Title: Pseudomonas putida hupA, DNA-binding protein HU-alpha [Q88C70]

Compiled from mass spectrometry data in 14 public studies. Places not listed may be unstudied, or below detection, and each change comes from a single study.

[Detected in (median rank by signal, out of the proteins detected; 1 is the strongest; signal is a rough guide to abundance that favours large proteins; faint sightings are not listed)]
* cultured cells [rank 580 of 2000 (13 studies, middle half 420 to 840)]

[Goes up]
* fleQ deletion vs parent strain, in engineered Pseudomonas putida KT2440 strain 2162 cells: 2.8× (n=4)
* gacA deletion vs parent strain, in engineered Pseudomonas putida KT2440 strain 2162 cells: 5.7× (n=4)
* acetate vs glucose as carbon source, in Pseudomonas putida KT2440 wild-type strain cultures: 4.5× (n=3)
* 1 g/L isoprenol vs glucose, in Pseudomonas putida KT2440 wild-type cells carrying plasmid pTE518: 1.6× (n=2)
* 2 g/L isoprenol vs glucose, in Pseudomonas putida KT2440 wild-type cells carrying plasmid pTE518: 1.7× (n=2)
* 24 h vs 8 h in tubes, in Pseudomonas putida KT2440 engineered strain 2595: 1.6× (n=3)
* 48 h vs 8 h in tubes, in Pseudomonas putida KT2440 engineered strain 2595: 1.9× (n=3)
* CRISPRi PP_0368+PP_0812+PP_0814 vs control strain, in Pseudomonas putida KT2440 CRISPRi strains engineered for isoprenol production: 2.1× (n=3)
* CRISPRi PP_0751+PP_0814+PP_4189 vs control strain, in Pseudomonas putida KT2440 CRISPRi strains engineered for isoprenol production: 2.3× (n=3)
* CRISPRi PP_0812+PP_0813+PP_0814 vs control strain, in Pseudomonas putida KT2440 CRISPRi strains engineered for isoprenol production: 2.2× (n=3)
* gacA E197K and fabB L77P double mutant vs parental strain, both grown in 100 mM acetate, in genome-reduced Pseudomonas putida KT2440 SEM1.4 cells grown on acetate minimal medium: 1.6× (n=4)

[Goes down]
* 2-aminoethylphosphonate as sole phosphorus source vs low phosphate, in membrane-enriched fraction of cultured Pseudomonas putida BIRD-1 ΔaepXVW mutant cells: 15× (n=3)
* L-malate added to D-alanine vs D-alanine alone, in engineered Pseudomonas putida KT2440 strain grown in M9 minimal medium: 3.1× (n=3)
* isoprenol vs no isoprenol, in Pseudomonas putida KT2440 strain HGL0638 cultured in M9 glucose medium: 1.8× (n=3)
* isoprenol vs no isoprenol, in Pseudomonas putida KT2440 strain HGL0640 cultured in M9 glucose medium: 1.6× (n=3)
* glucose with acetate vs glucose alone, in Pseudomonas putida KT2440 wild-type strain cultures: 2.1× (n=3)
* 1 g/L isoprenol vs no isoprenol, in Pseudomonas putida KT2440 carrying an empty vector: 1.8× (n=4)
* CRISPRi of PP_0812, PP_0815 vs control strain, in Pseudomonas putida KT2440 isoprenol-producing CRISPRi strains: 11× (n=3)
* CRISPRi of PP_0813, PP_0815, PP_1317 vs control strain, in Pseudomonas putida KT2440 isoprenol-producing CRISPRi strains: 1.8× (n=3)
* CRISPRi PP_0751+PP_4191 vs control strain, in Pseudomonas putida KT2440 CRISPRi strains engineered for isoprenol production: 2× (n=3)
* CRISPRi PP_0814+PP_0815+PP_1506 vs control strain, in Pseudomonas putida KT2440 CRISPRi strains engineered for isoprenol production: 3× (n=3)